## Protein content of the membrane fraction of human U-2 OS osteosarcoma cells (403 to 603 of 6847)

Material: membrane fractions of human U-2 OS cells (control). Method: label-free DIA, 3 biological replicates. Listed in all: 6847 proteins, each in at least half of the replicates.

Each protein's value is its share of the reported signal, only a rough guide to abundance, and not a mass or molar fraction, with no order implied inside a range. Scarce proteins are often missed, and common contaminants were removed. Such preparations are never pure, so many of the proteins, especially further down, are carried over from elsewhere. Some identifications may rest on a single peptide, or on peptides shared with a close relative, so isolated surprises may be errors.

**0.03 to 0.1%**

| gene name | name | annotated in |
| --- | --- | --- |
| ABAT | 4-aminobutyrate aminotransferase, mitochondrial | mitochondrion |
| ABCD3 | ATP-binding cassette sub-family D member 3 | peroxisome |
| ACAA2 | 3-ketoacyl-CoA thiolase, mitochondrial | mitochondrion |
| ACOT9 | Acyl-coenzyme A thioesterase 9, mitochondrial | mitochondrion |
| ACTR1A | Alpha-centractin | cytoplasm and cytoskeleton |
| ADGRL2 | Adhesion G protein-coupled receptor L2 | postsynaptic cell membrane |
| AHNAK2 | Protein AHNAK2 | nucleus |
| AIFM1 | Apoptosis-inducing factor 1, mitochondrial | mitochondrion and cytoplasm |
| AIMP2 | Aminoacyl tRNA synthase complex-interacting multifunctional protein 2 | cytoplasm and cytosol |
| AK2 | Adenylate kinase 2, mitochondrial | mitochondrion |
| ALDH7A1 | Alpha-aminoadipic semialdehyde dehydrogenase | cytoplasm and cytosol |
| ANP32B | Acidic leucine-rich nuclear phosphoprotein 32 family member B | nucleus and cytoplasm |
| AP1B1 | AP-1 complex subunit beta-1 | Golgi and cytoplasmic vesicle |
| AP2M1 | AP-2 complex subunit mu | cell membrane and membrane |
| ARF3 | ADP-ribosylation factor 3 | Golgi and cytoplasm |
| ARF6 | ADP-ribosylation factor 6 | cytoplasm and cytosol |
| ARL6IP5 | PRA1 family protein 3 | endoplasmic reticulum and cell membrane |
| ATP5PO | ATP synthase peripheral stalk subunit OSCP, mitochondrial | mitochondrion |
| BCAP31 | B-cell receptor-associated protein 31 | endoplasmic reticulum |
| BRIX1 | Ribosome biogenesis protein BRX1 homolog | nucleus and nucleolus |
| BTF3 | Transcription factor BTF3 | cytoplasm and nucleus |
| BTF3L4 | Transcription factor BTF3 homolog 4 |  |
| CALM1/CALM2/CALM3 | Calmodulin-1 | cytoplasm and cytoskeleton |
| CAPRIN1 | Caprin-1 | cytoplasm and cytoplasmic ribonucleoprotein granule |
| CAPZA1 | F-actin-capping protein subunit alpha-1 | cytoplasm and cytoskeleton |
| CD151 | CD151 antigen | cell membrane |
| CDK6 | Cyclin-dependent kinase 6 | cytoplasm and nucleus |
| CFL1 | Cofilin-1 | nucleus and cytoplasm |
| COX5B | Cytochrome c oxidase subunit 5B, mitochondrial | mitochondrion |
| COX6B1 | Cytochrome c oxidase subunit 6B1 | mitochondrion |
| CPOX | Oxygen-dependent coproporphyrinogen-III oxidase, mitochondrial | mitochondrion |
| CSPG4 | Chondroitin sulfate proteoglycan 4 | cell membrane and apical cell membrane |
| CSRP1 | Cysteine and glycine-rich protein 1 | nucleus |
| CTSB | Cathepsin B | lysosome and melanosome |
| CTSD | Cathepsin D | lysosome and melanosome |
| CUTA | Protein CutA |  |
| CYB5B | Cytochrome b5 type B | mitochondrion |
| DAP3 | Small ribosomal subunit protein mS29 | mitochondrion |
| DDX1 | ATP-dependent RNA helicase DDX1 | nucleus and cytoplasm |
| DPM1 | Dolichol-phosphate mannosyltransferase subunit 1 | endoplasmic reticulum |
| DYNC1H1 | Cytoplasmic dynein 1 heavy chain 1 | cytoplasm and cytoskeleton |
| DYNLRB1 | Dynein light chain roadblock-type 1 | cytoplasm and cytoskeleton |
| ECH1 | Delta(3,5)-Delta(2,4)-dienoyl-CoA isomerase, mitochondrial | mitochondrion and peroxisome |
| ECI1 | Enoyl-CoA delta isomerase 1, mitochondrial | mitochondrion |
| EEF1D | Elongation factor 1-delta | nucleus |
| EEF1G | Elongation factor 1-gamma |  |
| ERAP1 | Endoplasmic reticulum aminopeptidase 1 | endoplasmic reticulum |
| ERGIC1 | Endoplasmic reticulum-Golgi intermediate compartment protein 1 | endoplasmic reticulum and Golgi |
| ETFB | Electron transfer flavoprotein subunit beta | mitochondrion |
| ETHE1 | Persulfide dioxygenase ETHE1, mitochondrial | cytoplasm and nucleus |
| FADS2 | Acyl-CoA 6-desaturase | endoplasmic reticulum |
| FAF2 | FAS-associated factor 2 | cytoplasm and lipid droplet |
| FAU | Ubiquitin-like FUBI-ribosomal protein eS30 fusion protein | cytoplasm and nucleus |
| G6PD | Glucose-6-phosphate 1-dehydrogenase | cytoplasm and cytosol |
| GALNT2 | Polypeptide N-acetylgalactosaminyltransferase 2 | Golgi and secreted |
| GFM1 | Elongation factor G, mitochondrial | mitochondrion |
| GLUD1 | Glutamate dehydrogenase 1, mitochondrial | mitochondrion and endoplasmic reticulum |
| GNB2 | Guanine nucleotide-binding protein G(I)/G(S)/G(T) subunit beta-2 | cytoplasm and perinuclear region |
| GPC1 | Glypican-1 | cell membrane and endosome |
| GPC6 | Glypican-6 | cell membrane and secreted |
| GSTP1 | Glutathione S-transferase P | cytoplasm and mitochondrion |
| H2AC21 | Histone H2A type 2-B | nucleus and chromosome |
| H4C1 | Histone H4 | nucleus and chromosome |
| HADHB | Trifunctional enzyme subunit beta, mitochondrial | mitochondrion and endoplasmic reticulum |
| HNRNPH1 | Heterogeneous nuclear ribonucleoprotein H | nucleus and nucleoplasm |
| HSDL2 | Hydroxysteroid dehydrogenase-like protein 2 | peroxisome and mitochondrion |
| HSP90AA1 | Heat shock protein HSP 90-alpha | nucleus and cytoplasm |
| HSPA1L | Heat shock 70 kDa protein 1-like |  |
| HSPA6 | Heat shock 70 kDa protein 6 |  |
| IQGAP1 | Ras GTPase-activating-like protein IQGAP1 | cell membrane and nucleus |
| ITGAV | Integrin alpha-V | cell membrane and cell junction |
| KIF20A | Kinesin-like protein KIF20A | Golgi and cytoplasm |
| KIF2C | Kinesin-like protein KIF2C | cytoplasm and cytoskeleton |
| LAMTOR1 | Ragulator complex protein LAMTOR1 | lysosome and late endosome membrane |
| LIMA1 | LIM domain and actin-binding protein 1 | cytoplasm and cell junction |
| LMAN2 | Vesicular integral-membrane protein VIP36 | endoplasmic reticulum and Golgi |
| LONP1 | Lon protease homolog, mitochondrial | mitochondrion |
| MBOAT7 | Membrane-bound acylglycerophosphatidylinositol O-acyltransferase MBOAT7 | endoplasmic reticulum |
| MCCC1 | Methylcrotonoyl-CoA carboxylase subunit alpha, mitochondrial | mitochondrion |
| MDH1 | Malate dehydrogenase, cytoplasmic | cytoplasm and cytosol |
| MPST | 3-mercaptopyruvate sulfurtransferase | cytoplasm and mitochondrion |
| MRPL13 | Large ribosomal subunit protein uL13m | mitochondrion |
| MRPL17 | Large ribosomal subunit protein bL17m | mitochondrion |
| MRPL41 | Large ribosomal subunit protein mL41 | mitochondrion |
| MRPL44 | Large ribosomal subunit protein mL44 | mitochondrion |
| MRPL46 | Large ribosomal subunit protein mL46 | mitochondrion |
| MRPL47 | Large ribosomal subunit protein uL29m | mitochondrion |
| MRPL49 | Large ribosomal subunit protein mL49 | mitochondrion |
| MRPS27 | Small ribosomal subunit protein mS27 | cytoplasm and mitochondrion |
| MRPS31 | Small ribosomal subunit protein mS31 | mitochondrion |
| MRPS34 | Small ribosomal subunit protein mS34 | mitochondrion |
| MRPS5 | Small ribosomal subunit protein uS5m | mitochondrion |
| MTHFD1 | C-1-tetrahydrofolate synthase, cytoplasmic | cytoplasm |
| MYBBP1A | Myb-binding protein 1A | cytoplasm and nucleus |
| MYL9 | Myosin regulatory light polypeptide 9 | cytoplasm and cytoskeleton |
| MYO1C | Unconventional myosin-Ic | cytoplasm and nucleus |
| NCSTN | Nicastrin | membrane and cytoplasmic vesicle membrane |
| NDUFA10 | NADH dehydrogenase [ubiquinone] 1 alpha subcomplex subunit 10, mitochondrial | mitochondrion |
| NDUFA9 | NADH dehydrogenase [ubiquinone] 1 alpha subcomplex subunit 9, mitochondrial | mitochondrion |
| NDUFS2 | NADH dehydrogenase [ubiquinone] iron-sulfur protein 2, mitochondrial | mitochondrion |
| NECTIN2 | Nectin-2 | cell membrane |
| NECTIN3 | Nectin-3 | cell membrane and postsynaptic cell membrane |
| NONO | Non-POU domain-containing octamer-binding protein | nucleus and nucleolus |
| NRAS | GTPase NRas | cell membrane and Golgi |
| NUP107 | Nuclear pore complex protein Nup107 | nucleus and nuclear pore complex |
| NUP160 | Nuclear pore complex protein Nup160 | nucleus and nuclear pore complex |
| NUP205 | Nuclear pore complex protein Nup205 | nucleus and nuclear pore complex |
| NUP98 | Nuclear pore complex protein Nup98-Nup96 | nucleus and nuclear pore complex |
| OSTC | Oligosaccharyltransferase complex subunit OSTC | endoplasmic reticulum and membrane |
| P4HA2 | Prolyl 4-hydroxylase subunit alpha-2 | endoplasmic reticulum |
| PABPC1 | Polyadenylate-binding protein 1 | cytoplasm and stress granule |
| PABPN1 | Polyadenylate-binding protein 2 | nucleus and cytoplasm |
| PC | Pyruvate carboxylase, mitochondrial | mitochondrion |
| PDHA1 | Pyruvate dehydrogenase E1 component subunit alpha, somatic form, mitochondrial | mitochondrion |
| PDIA4 | Protein disulfide-isomerase A4 | endoplasmic reticulum and melanosome |
| PPIC | Peptidyl-prolyl cis-trans isomerase C | cytoplasm |
| PPP1CA | Serine/threonine-protein phosphatase PP1-alpha catalytic subunit | cytoplasm and nucleus |
| PPP2R1A | Serine/threonine-protein phosphatase 2A 65 kDa regulatory subunit A alpha isoform | cytoplasm and nucleus |
| PRPF8 | Pre-mRNA-processing-splicing factor 8 | nucleus |
| PTGES2 | Prostaglandin E synthase 2 | Golgi and cytoplasm |
| PTPN1 | Tyrosine-protein phosphatase non-receptor type 1 | endoplasmic reticulum |
| RAB11FIP1 | Rab11 family-interacting protein 1 | recycling endosome and cytoplasmic vesicle |
| RAB22A | Ras-related protein Rab-22A | endosome membrane and cell membrane |
| RAB32 | Ras-related protein Rab-32 | mitochondrion and cytoplasmic vesicle |
| RAB6A | Ras-related protein Rab-6A | Golgi and cytoplasmic vesicle |
| RAB8A | Ras-related protein Rab-8A | cell membrane and Golgi |
| RACK1 | Small ribosomal subunit protein RACK1 | cell membrane and cytoplasm |
| RAP2C | Ras-related protein Rap-2c | cytoplasm and recycling endosome membrane |
| RDH11 | Retinol dehydrogenase 11 | endoplasmic reticulum |
| RHOC | Rho-related GTP-binding protein RhoC | cell membrane and cleavage furrow |
| RPL10 | Large ribosomal subunit protein uL16 | cytoplasm |
| RPL10A | Large ribosomal subunit protein uL1 | cytoplasm |
| RPL22 | Large ribosomal subunit protein eL22 | cytoplasm |
| RPL23A | Large ribosomal subunit protein uL23 | cytoplasm and nucleus |
| RPL24 | Large ribosomal subunit protein eL24 | cytoplasm |
| RPL27 | Large ribosomal subunit protein eL27 | cytoplasm and cytosol |
| RPL36 | Large ribosomal subunit protein eL36 | cytoplasm and cytosol |
| RPS20 | Small ribosomal subunit protein uS10 | cytoplasm |
| RPS24 | Small ribosomal subunit protein eS24 | cytoplasm and nucleus |
| RPS25 | Small ribosomal subunit protein eS25 | cytoplasm |
| RPS26 | Small ribosomal subunit protein eS26 | cytoplasm and cytosol |
| RPS28 | Small ribosomal subunit protein eS28 | cytoplasm and cytosol |
| RPS6 | Small ribosomal subunit protein eS6 | cytoplasm and nucleus |
| RSL1D1 | Ribosomal L1 domain-containing protein 1 | nucleus and nucleolus |
| RTRAF | RNA transcription, translation and transport factor protein | nucleus and cytoplasm |
| SARS2 | Serine--tRNA ligase, mitochondrial | mitochondrion |
| SDHA | Succinate dehydrogenase [ubiquinone] flavoprotein subunit, mitochondrial | mitochondrion |
| SEC24C | Protein transport protein Sec24C | cytoplasmic vesicle and copii-coated vesicle membrane |
| SEPHS1 | Selenide, water dikinase 1 | cell membrane and nucleus |
| SEPTIN2 | Septin-2 | cytoplasm and cytoskeleton |
| SERBP1 | SERPINE1 mRNA-binding protein 1 | cytoplasm and nucleus |
| SF3B1 | Splicing factor 3B subunit 1 | nucleus |
| SFN | 14-3-3 protein sigma | cytoplasm and nucleus |
| SLC1A4 | Neutral amino acid transporter A | membrane and melanosome |
| SLIRP | SRA stem-loop-interacting RNA-binding protein, mitochondrial | mitochondrion and nucleus |
| STXBP3 | Syntaxin-binding protein 3 | cytoplasm and cytosol |
| SUCLG1 | Succinate--CoA ligase [ADP/GDP-forming] subunit alpha, mitochondrial | mitochondrion |
| SYNE2 | Nesprin-2 | nucleus and sarcoplasmic reticulum membrane |
| SYNJ2BP | Synaptojanin-2-binding protein | mitochondrion |
| TARDBP | TAR DNA-binding protein 43 | nucleus and cytoplasm |
| TLN1 | Talin-1 | cell projection and ruffle membrane |
| TMED10 | Transmembrane emp24 domain-containing protein 10 | endoplasmic reticulum and Golgi |
| TMED5 | Transmembrane emp24 domain-containing protein 5 | endoplasmic reticulum and Golgi |
| TMED9 | Transmembrane emp24 domain-containing protein 9 | endoplasmic reticulum and Golgi |
| TOMM40 | Mitochondrial import receptor subunit TOM40 homolog | mitochondrion |
| TPT1 | Translationally-controlled tumor protein | cytoplasm |
| TRAM1 | Translocating chain-associated membrane protein 1 | endoplasmic reticulum |
| TTYH3 | Protein tweety homolog 3 | cell membrane |
| TUT4 | Terminal uridylyltransferase 4 | nucleus and cytoplasm |
| UBE2L3 | Ubiquitin-conjugating enzyme E2 L3 | nucleus and cytoplasm |
| UBE2N | Ubiquitin-conjugating enzyme E2 N | nucleus and cytoplasm |
| UQCRB | Cytochrome b-c1 complex subunit 7 | mitochondrion |
| UTP3 | Something about silencing protein 10 | nucleus and nucleolus |
| VAPA | Vesicle-associated membrane protein-associated protein A | endoplasmic reticulum and cell membrane |
| VAT1 | Synaptic vesicle membrane protein VAT-1 homolog | cytoplasm and mitochondrion |
| VDAC3 | Non-selective voltage-gated ion channel VDAC3 | mitochondrion and membrane |
| VKORC1L1 | Vitamin K epoxide reductase complex subunit 1-like protein 1 | endoplasmic reticulum |
| YWHAB | 14-3-3 protein beta/alpha | cytoplasm and melanosome |
| YWHAH | 14-3-3 protein eta |  |

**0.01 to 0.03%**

| gene name | description | annotated in |
| --- | --- | --- |
| CCAR2 | Cell cycle and apoptosis regulator protein 2 | nucleus and cytoplasm |
| CD81 | CD81 antigen | cell membrane and basolateral cell membrane |
| CORO1C | Coronin-1C | cell membrane and cell projection |
| CTNNB1 | Catenin beta-1 | cytoplasm and nucleus |
| CYFIP2 | Cytoplasmic FMR1-interacting protein 2 | cytoplasm and nucleus |
| DDX17 | Probable ATP-dependent RNA helicase DDX17 | nucleus and nucleolus |
| FDFT1 | Squalene synthase | endoplasmic reticulum |
| GNAI3 | Guanine nucleotide-binding protein G(i) subunit alpha-3 | cytoplasm and cell membrane |
| GXYLT1 | Glucoside xylosyltransferase 1 | membrane |
| HNRNPUL1 | Heterogeneous nuclear ribonucleoprotein U-like protein 1 | nucleus |
| HSPA4 | Heat shock 70 kDa protein 4 | cytoplasm |
| KHSRP | Far upstream element-binding protein 2 | nucleus and cytoplasm |
| MRPL19 | Large ribosomal subunit protein bL19m | mitochondrion |
| NOA1 | Nitric oxide-associated protein 1 | mitochondrion |
| OCIAD1 | OCIA domain-containing protein 1 | endosome |
| PLXNB2 | Plexin-B2 | cell membrane |
| PSMB2 | Proteasome subunit beta type-2 | cytoplasm and nucleus |
| RAB18 | Ras-related protein Rab-18 | endoplasmic reticulum and Golgi |
| RETSAT | All-trans-retinol 13,14-reductase | endoplasmic reticulum |
| SNRPD1 | Small nuclear ribonucleoprotein Sm D1 | cytoplasm and cytosol |
| TMTC3 | Protein O-mannosyl-transferase TMTC3 | membrane and endoplasmic reticulum |
| TSPO | Translocator protein | mitochondrion |